# Metabolites in the culture medium of human BT-474 cells after 10 µM Fasnall for 24 h

Human BT-474 breast cancer cells received 10 µM Fasnall or DMSO vehicle for 24 h, and metabolites in the spent medium were measured by HILIC tandem mass spectrometry. Although first described as a fatty acid synthase inhibitor, Fasnall is shown in this study to inhibit respiratory Complex I. This shifts the cells' NADH/NAD+ balance and their reliance on glycolysis.

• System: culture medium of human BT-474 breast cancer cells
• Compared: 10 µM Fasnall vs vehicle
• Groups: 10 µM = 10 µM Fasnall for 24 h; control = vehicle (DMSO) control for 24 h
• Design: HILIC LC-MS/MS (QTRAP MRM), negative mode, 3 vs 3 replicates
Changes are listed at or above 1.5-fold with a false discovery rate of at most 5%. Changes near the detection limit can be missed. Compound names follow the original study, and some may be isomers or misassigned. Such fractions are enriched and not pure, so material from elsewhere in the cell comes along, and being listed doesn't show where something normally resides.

Of 50 compounds tested, 5 were higher and 2 lower in “10 µM” than in “control”.

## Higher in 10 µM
Lactic acid: 3.5x; Taurine: 2.5x; Fumaric acid: 1.8x; Malic acid: 1.7x; Riboflavin: 1.6x.

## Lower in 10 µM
2-Oxoglutaric acid: 1.9x; Glucose: 1.8x.

Lactate output rises about 3.5-fold and glucose left in the medium drops, pointing to heavier glycolytic flux. The medium also gains the TCA cycle intermediates fumarate and malate, while 2-oxoglutarate falls.